Homo sapiens EFHD1 (EF-hand domain-containing protein D1)

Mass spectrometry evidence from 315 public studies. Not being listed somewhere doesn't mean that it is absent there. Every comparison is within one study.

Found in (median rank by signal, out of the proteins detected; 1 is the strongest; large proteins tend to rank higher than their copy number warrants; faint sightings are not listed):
patient-derived tumoroids: rank 180 of 6600 (1 study)
T47D cells: rank 430 of 4800 (7 studies, 190 to 2700)
infrarenal aorta: rank 340 of 2300 (1 study)
UPMD2 cells: rank 540 of 3200 (1 study)
MDA-MB-468 cells: rank 770 of 5600 (5 studies, 410 to 1300)
HCC1937 cells: rank 710 of 4100 (1 study)
carotid artery: rank 530 of 2200 (1 study)
liver spheroids: rank 900 of 5900 (1 study)
hair shaft: rank 240 of 440 (2 studies, 190 to 300)
trophoblast stem cells: rank 790 of 4400 (1 study)
glomerulus: rank 520 of 1800 (5 studies, 440 to 1700)
femoral artery: rank 730 of 3600 (1 study)
bone marrow mesenchymal stromal cells: rank 940 of 5800 (1 study)
kidney tubulointerstitium: rank 1000 of 6800 (1 study)
spleen: rank 760 of 3200 (1 study)
saliva: rank 430 of 1000 (1 study)
meninges: rank 710 of 2400 (1 study)
coronary artery: rank 470 of 880 (1 study)
breast tumor: rank 1100 of 4100 (7 studies, 640 to 1700)
mural thrombus: rank 700 of 1700 (1 study)
myocardium: rank 1300 of 6000 (1 study)
glomeruli: rank 700 of 1600 (3 studies, 220 to 1100)
MCF7 and T47D cells: rank 1500 of 7400 (1 study)
UPMM3 cells: rank 1000 of 3200 (1 study)
carotid atherosclerotic plaque: rank 1100 of 3000 (2 studies, 600 to 1500)
BT-474 cells: rank 1500 of 5800 (4 studies, 120 to 3200)
BJ-5ta cells: rank 1600 of 6400 (1 study)
MEL202 R625G-DEG cells: rank 1800 of 7900 (1 study)
placenta: rank 1000 of 2500 (1 study)
Caki-1 cells: rank 1000 of 2200 (1 study)
kidney: rank 1200 of 3000 (7 studies, 720 to 1600)
MDA-MB-415 cells: rank 1400 of 4000 (1 study)
hepatocytes: rank 1400 of 3800 (6 studies, 1000 to 1700)
BEAS-2B cells: rank 1100 of 2500 (1 study)
interventricular septum: rank 1700 of 5400 (1 study)
U251 cells: rank 1700 of 5400 (3 studies, 1600 to 3500)
SK-BR-3 cells: rank 1700 of 5600 (3 studies, 950 to 2200)
SiHa cells: rank 880 of 1400 (1 study)
cardiac fibroblasts: rank 1500 of 3900 (1 study)
kidney tubules: rank 1700 of 5000 (1 study)
iPSC-derived astrocytes: rank 1900 of 6100 (2 studies, 1500 to 2200)
MCF7 cells: rank 1900 of 5900 (12 studies, middle half 1400 to 3000)
HMC3 cells: rank 2200 of 8100 (2 studies, 880 to 3600)
frontal cortex: rank 1600 of 4100 (3 studies, 1300 to 2800)
osteosarcoma cells: rank 2100 of 7100 (1 study)
mesangial cells: rank 2100 of 6800 (1 study)
heart left ventricle: rank 1700 of 4300 (4 studies, 1200 to 4300)
mitral valve: rank 1400 of 3000 (1 study)
hepatocyte spheroids: rank 1500 of 3200 (3 studies, 1000 to 1800)
UPMM2 cells: rank 1400 of 3000 (1 study)
mammary xenograft tumor (Homo sapiens with Mus musculus): rank 2400 of 8100 (1 study)
ReN-derived astrocytes: rank 1300 of 2300 (1 study)
urinary bladder: rank 1800 of 4600 (1 study)
blastocyst: rank 2100 of 5800 (1 study)
BeWo b30 cells: rank 1800 of 4000 (1 study)
RERF-LC-KJ cells: rank 1600 of 3300 (1 study)
synovial fibroblasts: rank 2200 of 6000 (1 study)
bile duct: rank 1900 of 4600 (1 study)
ACH-3P cells: rank 1400 of 2600 (1 study)
thoracic aorta: rank 2300 of 6800 (1 study)
white matter: rank 1700 of 3600 (3 studies, 690 to 3300)
substantia nigra: rank 2100 of 5200 (1 study)
left ventricle myocardium: rank 1500 of 2700 (2 studies, 1300 to 1700)
kidney tubular epithelial cells: rank 2800 of 9200 (1 study)
RD cells (Homo sapiens with Enterovirus A71): rank 1500 of 2600 (1 study)
MO3.13 cells: rank 1600 of 3100 (1 study)
dermal fibroblasts: rank 2200 of 5700 (3 studies, 1800 to 3800)
breast: rank 1900 of 4200 (2 studies, 1600 to 2300)
DAOY cells: rank 2500 of 7000 (1 study)
KYSE-270 cells: rank 2700 of 8300 (1 study)
liver: rank 2100 of 4800 (16 studies, middle half 1700 to 2400)
occipital artery: rank 2000 of 4200 (1 study)
kidney cortex: rank 2100 of 4600 (2 studies, 1700 to 2400)
iPSC-derived cardiac cells: rank 2500 of 6800 (1 study)
iPSC-derived cardiomyocytes: rank 2500 of 6500 (3 studies, 1700 to 3100)
temporal artery: rank 2100 of 4200 (1 study)
temporal lobe: rank 2000 of 3800 (1 study)
HFF-1 cells (Homo sapiens with Monkeypox virus): rank 1800 of 3000 (1 study)
HFFF2 cells (Homo sapiens with Human betaherpesvirus 5): rank 2800 of 6800 (1 study)
glioblastoma cells: rank 3200 of 8700 (2 studies, 3100 to 3200)
A375 cells: rank 3100 of 8000 (4 studies, 790 to 5300)
HFFF-TERT fibroblasts (Homo sapiens with human cytomegalovirus): rank 2600 of 5800 (1 study)
HFF-1 cells: rank 1900 of 3100 (1 study)
anus: rank 1700 of 2600 (1 study)
primary hepatocytes: rank 2500 of 5400 (2 studies, 2500 to 2600)
synovial membrane: rank 2900 of 7000 (1 study)
trophectoderm-like cells: rank 3300 of 8600 (1 study)
BT-549 cells: rank 2400 of 4800 (1 study)
GSC456 glioblastoma stem cells: rank 3000 of 7000 (1 study)
fibroblasts (Homo sapiens with human cytomegalovirus): rank 2900 of 6600 (1 study)
left ventricle: rank 2600 of 5300 (4 studies, 1800 to 3400)
pelvis: rank 2700 of 5400 (1 study)
fibroblasts (Homo sapiens with Murine respirovirus): rank 3100 of 7300 (1 study)
fibroblasts: rank 3100 of 7300 (1 study)
articular chondrocytes: rank 3100 of 7200 (1 study)
QBI-293 cells: rank 3100 of 7000 (1 study)
placenta barrier model: rank 3100 of 7000 (1 study)
lung: rank 3000 of 6700 (4 studies, 840 to 5200)
occipital cortex: rank 2300 of 3800 (1 study)
placental villi (Homo sapiens with Zika virus): rank 2100 of 3200 (1 study)
cardiac organoids: rank 3000 of 6600 (1 study)
endometrium: rank 2400 of 4000 (1 study)
Jurkat cells: rank 3300 of 7600 (4 studies, 690 to 4500)
PANC-1 cells: rank 3100 of 6600 (3 studies, 2300 to 3700)
hippocampus: rank 2500 of 4100 (2 studies, 2400 to 2700)
HEK293T cells: rank 3300 of 7200 (14 studies, middle half 2900 to 4000)
C-28/I2 cells: rank 2400 of 3800 (1 study)
OVCAR-8 cells: rank 3200 of 6600 (1 study)
cerebellum: rank 2500 of 3900 (1 study)
NIH:OVCAR-3 cells: rank 2900 of 4900 (1 study)
paraganglioma: rank 2400 of 3500 (1 study)
embryoid bodies: rank 3900 of 8900 (1 study)
osteoblasts: rank 3500 of 7100 (1 study)
KURAMOCHI cells: rank 2900 of 5100 (1 study)
premotor cortex: rank 2500 of 3700 (1 study)
liver metastasis: rank 3500 of 7000 (1 study)
vertebra: rank 3100 of 5700 (1 study)
SCC13 cells: rank 2700 of 4400 (1 study)
parietal cortex: rank 2500 of 3700 (1 study)
K562 cells: rank 3600 of 7600 (6 studies, 2800 to 5600)
coronary artery smooth muscle cells: rank 2600 of 3800 (1 study)
tumor: rank 3300 of 6200 (1 study)
testis: rank 3200 of 5700 (1 study)
Flp-In T-REx 293 cells: rank 3900 of 8300 (1 study)
HEK293 cells: rank 3700 of 7200 (17 studies, middle half 2900 to 4400)
astrocytes: rank 3300 of 5600 (1 study)
KBM-7 cells: rank 3900 of 7500 (1 study)
NT2 cells: rank 3500 of 6100 (2 studies, 630 to 6400)
brain microvascular endothelial cells: rank 3200 of 4900 (1 study)
HFFF2 cells: rank 3800 of 6700 (1 study)
T-REx-293 cells: rank 3900 of 7100 (2 studies, 3100 to 4700)
astrocytes (Homo sapiens with Severe acute respiratory syndrome coronavirus 2): rank 3500 of 5600 (1 study)
cerebral cortex: rank 3500 of 5500 (3 studies, 1200 to 3500)
HAP1 cells: rank 4100 of 7200 (7 studies, 2600 to 5100)
brain: rank 3500 of 5100 (1 study)
right atrium: rank 3500 of 5300 (1 study)
proximal tubular epithelial cells: rank 3900 of 6400 (1 study)
low-grade serous ovarian carcinoma cell lines: rank 3600 of 5500 (1 study)
MDA-MB-231 cells: rank 4400 of 7700 (5 studies, 2900 to 6000)
neural progenitor cells: rank 4300 of 7300 (3 studies, 2500 to 4800)
Huh7 cells: rank 5000 of 9500 (2 studies, 4300 to 5700)
astrocytes (Homo sapiens with Human immunodeficiency virus 1 with Severe acute respiratory syndrome coronavirus 2): rank 3800 of 5600 (1 study)
cancer cell lines: rank 4400 of 7300 (1 study)
fibroblasts (Homo sapiens with Human betaherpesvirus 5): rank 4300 of 6900 (1 study)
pancreatic tumor: rank 4700 of 8200 (2 studies, 4500 to 4800)
pleura: rank 3900 of 5500 (1 study)
prefrontal cortex: rank 4800 of 8500 (1 study)
H460 cells: rank 4200 of 6500 (1 study)
Flp-In 293 cells: rank 4600 of 7700 (1 study)
iPSC-derived midbrain progenitor cells: rank 4400 of 6700 (1 study)
hepatic stellate cells: rank 4300 of 6400 (1 study)
ovarian tumor: rank 4600 of 6800 (2 studies, 4300 to 4800)
1321N1 cells: rank 5800 of 11000 (1 study)
cerebral organoids: rank 4800 of 6900 (2 studies, 4300 to 5300)
MD55A3 cells: rank 5100 of 7700 (1 study)
iPSC-derived astrocytes (Homo sapiens with JC polyomavirus): rank 5100 of 7600 (1 study)
renal proximal tubular epithelial cells (Homo sapiens with BK polyomavirus): rank 5100 of 7500 (1 study)
HEK293 Flp-In cells: rank 5500 of 8400 (1 study)
HCT116 cells: rank 5700 of 9000 (1 study)
head and neck squamous cell carcinoma tumor: rank 5800 of 9200 (1 study)
iPSC-derived neural cells: rank 5700 of 8300 (1 study)
LS180 cells: rank 6600 of 11000 (1 study)
COR-L24 cells: rank 5800 of 8500 (1 study)
embryonic stem cells: rank 6200 of 8900 (1 study)

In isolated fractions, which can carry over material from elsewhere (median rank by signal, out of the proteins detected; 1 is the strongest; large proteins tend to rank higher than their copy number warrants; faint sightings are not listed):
NCI-H2081 cells, culture medium: rank 280 of 1400 (1 study)
aorta, heparin cation exchange peak: rank 480 of 1900 (1 study)
aorta, whole extract: rank 500 of 2000 (1 study)
liver, low-speed pellet: rank 1000 of 3600 (1 study)
brain white matter, myelin: rank 1200 of 4600 (1 study)
HEK293T cells, microsomes: rank 1500 of 6400 (1 study)
cerebral cortex, microvessels: rank 1800 of 6100 (1 study)

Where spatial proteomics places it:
actin cytoskeleton, cytosol (UniProt gives mitochondrion): HEK293 cells
mitochondrial membrane: U251 cells
actin cytoskeleton (UniProt gives mitochondrion): HEK293 cells

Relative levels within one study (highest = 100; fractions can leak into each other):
ovary cancer cell lines 100, breast cancer cell lines 77, bone cancer cell lines 46, endometrium cancer cell lines 34, down to biliary tract cancer cell lines 7
LCC2 cells 100, SK-BR-3 cells 65, HCC1187 cells 61, HCC1569 cells 45, down to HCC1937 cells 27
T47D cells 100, HCC1419 cells 74, HCC1143 cells 42, CAL-51 cells 32, down to BT-20 cells 18
HCC2157 cells 100, HCC1599 cells 43, MDA-MB-468 cells 26, SUM185PE cells 22, down to BT-549 cells 15
hepatocytes 100, hepatic stellate cells 11
embryoid bodies 100, foreskin fibroblasts 31, embryonic stem cells 27
SH-4 cells 100, A375 cells 34, SK-MEL-1 cells 27, RPMI-7951 cells 13, down to SK-MEL-3 cells 2
COG-LL-332h cells 100, A3 cells 55, NALM-16 cells 31, TALL-104 cells 19, down to P12-ICHIKAWA cells 3
KYSE-270 cells 100, COR-L24 cells 20
CAL-33 cells 100, Jurkat cells 79, SK-N-AS cells 33, HEK293T cells 33
PH5CH hepatocytes 100, HuH-6 cells 42, SNU-182 cells 24, Huh7 cells 15, down to Hep3B cells 12
PANC-1 cells 100, HPAC cells 5
PH5CH cells 100, Huh-6 cells 43, SNU-182 cells 24, Huh7 cells 15, down to PH5CM-LTb1 cells 5
fractions of neural stem cells: nucleus 100, whole 19, cytosol 14
fractions of HEK293T cells: microsomes 100, REEP5-positive ER membrane vesicles 44, whole 27
fractions of HEK293T cells: microsomes 100, SEC61b-positive ER membrane vesicles 47, whole 41
fractions of aorta: heparin cation exchange peak 100, whole extract 93, anion exchange late peak 46

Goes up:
human A375 melanoma cells | gemcitabine (20 nM, 24 h) vs untreated | 1.6x (n=3)
embryoid bodies differentiated from human H9 embryonic stem cells vs human H9 embryonic stem cells | embryoid body differentiation vs undifferentiated stem cells | 1.9x (n=3)
embryoid bodies differentiated from human HS980 embryonic stem cells vs human HS980 embryonic stem cells | embryoid body differentiation vs undifferentiated stem cells | 3.5x (n=3)
frontal cortex tissue homogenates from human donors | cerebral amyloid angiopathy vs non-demented controls (Braak 0-3) | 2.3x (n=5)
patient-derived GNS166 glioma stem cells cultured as adherent neural stem cell cultures | 5 µM FRB44 vs untreated | 2.8x (n=4)
patient-derived GNS166 glioma stem cells cultured as adherent neural stem cell cultures | 5 µM FRB56 vs untreated | 2.7x (n=4)
mitoplasts from human HEK293 cells | ATPAF1, ATPAF2 and FMC1 triple knockout vs wild type | 1.9x (n=2)
human HEK293T cells | MLN4924 (2 µM, 6 h) vs DMSO | 2.5x (n=3)
human HEK293T cells | MLN4924 (2 µM, 24 h) vs DMSO | 5.6x (n=3)
human HEK293T cells | chronic heat stress 39 °C for 4 days vs 37 °C, wild type | 2x (n=3)
human HEK293T cells | MG132 vs DMSO in complete medium | 1.9x (n=4)
human HEK293T cells | MLN4924 vs DMSO in complete medium | 2.5x (n=4)
human HEK293T cells | MG132 vs DMSO in cysteine-free medium | 2.2x (n=4)
human HEK293T cells | MLN4924 vs DMSO in cysteine-free medium | 3.7x (n=4)
decellularized extracellular matrix deposited by iPSC-derived cardiac fibroblasts | pro-fibrotic conditions (no bFGF, higher seeding density) vs control (bFGF) | quantified only in Pro-fibrotic (n=3)
human iPSC-derived cardiomyocytes | day 60 vs day 5 of maturation, wild type | 9.9x (n=3)
human iPSC-derived cardiomyocytes | day 60 vs day 5 of maturation, cTnC D65A mutant | 3.8x (n=3)
human Ff-I01 iPSCs differentiated into hepatocyte-like cells in 2D culture | day 4 of differentiation vs day 0 iPSCs | 3.1x (n=2)
human Ff-I01 iPSCs differentiated into hepatocyte-like cells in 2D culture | day 7 of differentiation vs day 0 iPSCs | 1.8x (n=3)
human Ff-I01 iPSCs differentiated into hepatocyte-like cells in 2D culture | day 9 of differentiation vs day 0 iPSCs | 2.8x (n=3)
human Ff-I01 iPSCs differentiated into hepatocyte-like cells in 2D culture | day 11 of differentiation vs day 0 iPSCs | 13x (n=3); this study has 3 more such comparisons
human MCF7 breast cancer cells | tamoxifen-resistant (TAMR) cells with 4-hydroxytamoxifen vs parental cells in normal medium | 1.7x (n=3)
human MD55A3 melanoma cells | IFNγ (250 U/ml, 48 h) vs untreated | 16x (n=2)
human MDA-MB-231 breast cancer cells | palbociclib (7 days) vs DMSO, in serum-containing medium | 2.1x (n=2)
human MDA-MB-231 breast cancer cells | palbociclib (7 days) vs DMSO, serum-free medium for the last 24 h | 2x (n=3)
primary human myotubes differentiated in culture from skeletal muscle myoblasts in serum-free medium | day 10 vs day 1 of differentiation, without IGF1 | 7.2x (n=4)
human PANC-1 pancreatic cancer cells | RMC-7977 (168 h) vs DMSO | 3.6x (n=3)
human ReNcell neural stem cells differentiated into neurons | day 3 vs day 0 of neuronal induction, 2D culture | 3.6x (n=2)
human ReNcell neural stem cells differentiated into neurons | day 8 vs day 0 of neuronal induction, 2D culture | 4.5x (n=2)
human ReNcell neural stem cells differentiated into neurons | day 18 vs day 0 of neuronal induction, 2D culture | 4.7x (n=2)
human ReNcell neural stem cells differentiated into neurons | day 3 vs day 0 of neuronal induction, 3D culture | 4.3x (n=2); this study has 2 more such comparisons
human SKOV3-IP1 ovarian cancer cells | 500 nM decitabine vs untreated | quantified only in decitabine (n=3)
human TOV-112D ovarian cancer cells treated with transfection reagent | tRNALeu(TAA) transfection vs no tRNA, both with 100 nM camptothecin | 1.7x (n=3)
human U1 promonocytic cells latently infected with HIV-1 | DON vs untreated | 3.3x (n=3)
human U1 promonocytic cells latently infected with HIV-1 | DON plus prostratin vs untreated | 5.1x (n=3)
human U251 glioblastoma cells | 10 µM L41 (72 h) vs untreated | 1.8x (n=3)

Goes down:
human A673 Ewing sarcoma cells with doxycycline-inducible EWSR1-FLI1 shRNA | doxycycline-induced EWSR1-FLI1 knockdown vs untreated | 2.1x (n=3)
adrenal gland tissue from children | adrenocortical tumour vs normal adrenal tissue | 2.4x (n=32)
human ASC/TERT1 adipose-derived mesenchymal stem cells carrying an empty vector | osteogenic induction for 14 days vs growth medium (day 0), mock control cells | 2.3x (n=3)
brain microvessels isolated from post-mortem human cortex | development group (neonates and infants) vs children and adults | 2.5x (n=10)
human CHLA-10 Ewing sarcoma cells with doxycycline-inducible EWSR1-FLI1 shRNA | doxycycline-induced EWSR1-FLI1 knockdown vs untreated | 2.9x (n=3)
adipocytes differentiated in culture from stromal vascular fraction cells of human subcutaneous adipose tissue | rosiglitazone vs solvent control | 2x (n=7)
human EW-22 Ewing sarcoma cells with doxycycline-inducible EWSR1-FLI1 shRNA | doxycycline-induced EWSR1-FLI1 knockdown vs untreated | 3x (n=3)
human EW-7 Ewing sarcoma cells with doxycycline-inducible EWSR1-FLI1 shRNA | doxycycline-induced EWSR1-FLI1 knockdown vs untreated | 3.2x (n=3)
human HEK293 cells | BI03058451 (1 µM, 24 h) vs DMSO | 1.9x (n=3)
human HEK293 cells | cycloheximide (100 µg/ml, 24 h) vs DMSO | 1.7x (n=3)
human HEK293 cells | CC-885 (1 µM, 24 h) vs DMSO | 1.6x (n=3)
human HEK293 wild-type cells | hypoxia (1% O2, 1 week) vs normoxia (21% O2) | 1.6x (n=3)
human HEK cells with inducible His-tagged AFG3L2 | doxycycline-induced AFG3L2 E408Q vs uninduced (DMSO) | 1.7x (n=5)
human HEK cells with inducible His-tagged SPG7 | doxycycline-induced SPG7 E409Q vs uninduced (DMSO) | 1.9x (n=5)
hepatic progenitor cells (day 9 of differentiation) derived from human embryonic stem cells | HNF4A DNA-binding domain deletion vs wild type, at day 9 | quantified only in Day 9 WT (n=4)
immature hepatocytes (day 16 of differentiation) derived from human embryonic stem cells | HNF4A DNA-binding domain deletion vs wild type, at day 16 | quantified only in Day 16 WT (n=4)
human HFFF-TERT telomerase-immortalised foreskin fibroblasts | MVA infection with cytosine arabinoside (18 h) vs mock-infected | 1.6x (n=2)
human HMC3 microglial cells | narciclasine (24 h) vs DMSO | 1.6x (n=3)
human HMC3 microglial cells | Torin2 (24 h) vs DMSO | 1.7x (n=3)
human HMC3 microglia cells | PLD3 knockout vs wild type | 2x (n=3)
human iPSC-derived cells carrying doxycycline-inducible NGN2, cultured feeder-free | day 7 of neuronal induction vs undifferentiated iPSCs | 4.2x (n=3)
human iPSC-derived cells carrying doxycycline-inducible NGN2, cultured feeder-free | day 14 of neuronal induction vs undifferentiated iPSCs | 2.2x (n=3)
infrarenal abdominal aorta tissue from human adults | aneurysm tissue without thrombus vs control aorta | 2.7x (n=5)
human Jurkat T cells | activation for 18 h vs unstimulated | 1.8x (n=3)
human K029A melanoma cells | chronic BRAF-inhibitor resistant vs parental, both DMSO-treated | 5.7x (n=3)
liver tissue from patients with hepatocellular carcinoma | hepatocellular carcinoma tumor vs adjacent non-tumor tissue | 2.1x (n=124)
early-stage non-small cell lung cancer tumours | squamous cell carcinoma vs adenocarcinoma | 1.3x (n=32)
human MCF-7 breast cancer cells | FGF4 (24 h) vs control | 1.6x (n=3)
human MCF7 breast cancer cells | STARD7 shRNA knockdown vs control shRNA | 2.1x (n=3)
human MCF7 breast cancer cells | long-term estrogen-deprived (LTED) vs parental, both serum-starved and unstimulated | 3.9x (n=3)
human MCF7 breast cancer cells | long-term estrogen-deprived (LTED) cells in their own estrogen-free medium vs parental cells in normal medium | 4.1x (n=3)
human MCF7 breast cancer cells | long-term estrogen deprivation vs parental regular medium | 6.7x (n=3)
human MDA-MB-468 breast cancer cells | CD44 siRNA knockdown vs control | 1.3x (n=3)
human MHH-ES-1 Ewing sarcoma cells with doxycycline-inducible EWSR1-FLI1 shRNA | doxycycline-induced EWSR1-FLI1 knockdown vs untreated | 3.4x (n=3)
chromatin-enriched fraction of human H9 naive pluripotent stem cells | DNMT3L knockout vs wild type | 2.1x (n=3)
human OMM2.5 uveal melanoma cells expressing Cas9 with a doxycycline-inducible CDS2 sgRNA | doxycycline-induced CDS2 knockout vs DMSO vehicle | 1.6x (n=3)
human POE Ewing sarcoma cells with doxycycline-inducible EWSR1-FLI1 shRNA | doxycycline-induced EWSR1-FLI1 knockdown vs untreated | 1.8x (n=3)
human RH-1 Ewing sarcoma cells with doxycycline-inducible EWSR1-FLI1 shRNA | doxycycline-induced EWSR1-FLI1 knockdown vs untreated | 1.6x (n=3)
vastus lateralis skeletal muscle of adult women | long-term endurance training vs untrained, in women | 1.4x (n=8)
human SK-ES-1 Ewing sarcoma cells with doxycycline-inducible EWSR1-FLI1 shRNA | doxycycline-induced EWSR1-FLI1 knockdown vs untreated | 1.6x (n=3)
intact dorsal forebrain-enriched telencephalic organoids grown from human H9 embryonic stem cells | day 60 vs day 40 | 2.3x (n=3)
intact dorsal forebrain-enriched telencephalic organoids grown from human H9 embryonic stem cells | day 90 vs day 60 | 2x (n=3)
human U251 glioblastoma cells | 10 µM ALGERNON (72 h) vs untreated | 2.1x (n=3)
human U251 glioblastoma cells under continuous temozolomide treatment | temozolomide for 6 days vs untreated | 1.6x (n=5)
human U251 glioblastoma cells under continuous temozolomide treatment | temozolomide for 10 days vs untreated | 2.3x (n=5)
human U251 glioblastoma cells under continuous temozolomide treatment | temozolomide for 13 days vs untreated | 2.2x (n=5)
tissue-engineered human veins | reconditioning with whole blood vs decellularized | 1.6x (n=15)

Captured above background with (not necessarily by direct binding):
streptavidin pull-downs of biotinylated proteins from human A375 melanoma cells expressing TurboID-HMGB2 vs streptavidin pull-downs of biotinylated proteins from human A375 melanoma cells expressing nuclear-localized TurboID | TurboID-HMGB2 pull-down vs nuclear-localized TurboID control | 2.1x (n=3)
biotinylated DNA pull-downs from nuclear extracts of human glioblastoma stem cells | IQGAP3 promoter region 1 DNA pull-down vs control pull-down | quantified only in promoter region 1 (n=2)
biotinylated DNA pull-downs from nuclear extracts of human glioblastoma stem cells | IQGAP3 promoter region 2 DNA pull-down vs control pull-down | quantified only in promoter region 2 (n=2)
streptavidin pull-downs of biotinylated proteins from human HEK293 Flp-In T-REx cells carrying BirA*-FLAG-HDLBP | BirA*-FLAG-HDLBP induced (doxycycline) vs uninduced, both with biotin | quantified only in HDLBP BioID (n=2)
anti-FLAG pull-downs from human HEK-293 cells | MAGOH-Δ37 pull-down vs anti-FLAG control | 2x (n=3)
anti-FLAG pull-downs from human HEK293T cells | RPL19-9xFLAG pull-down vs parental HEK293T pull-down | 2.3x (n=4)
immunoprecipitates from cytosolic fractions of human neural stem cells | MAP1B pull-down vs control pull-down, cytosolic fraction | quantified only in cytosol MAP1B (n=3)
StcE E447D mucin pull-downs from human SK-BR-3 breast cancer cell lysate vs human SK-BR-3 breast cancer cell lysate | StcE E447D pull-down vs unenriched lysate | 29x (n=3)

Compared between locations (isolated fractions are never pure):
Homo sapiens CD4+ T cells | nucleus vs cytosol, resting cells | 2.2x higher (n=3)
human HEK293T cells expressing cleavable epitope-tagged REEP5 | microsomes vs cell lysate | 2.7x higher (n=3)
human HEK293T cells expressing cleavable epitope-tagged SEC61b | microsomes vs cell lysate | 2.2x higher (n=3)
Homo sapiens | hepatic stellate cells vs hepatocytes | 8.8x lower (n=3)
Homo sapiens | liver sinusoidal endothelial cells vs hepatocytes | quantified only in Hepatocytes (n=3)
human neural stem cells | nucleus vs whole cell input | 4.4x higher (n=4)
human neural stem cells | nucleus vs cytosol | 6.5x higher (n=4)
Homo sapiens | hSYN1::dTomato+ neurons vs SOX2::EGFP+ progenitors at day 40 | 4.2x lower (n=3)

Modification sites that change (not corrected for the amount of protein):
K232 acetylation (Q9BUP0): human HAP1 cells | MS-275 (3 µM, 24 h) vs untreated | 1.5x higher (n=3)
S3 phosphorylation (Q9BUP0): human PANC-1 pancreatic carcinoma cells | vvDD-IL2 vaccinia virus infection vs mock | 2.4x higher (n=4)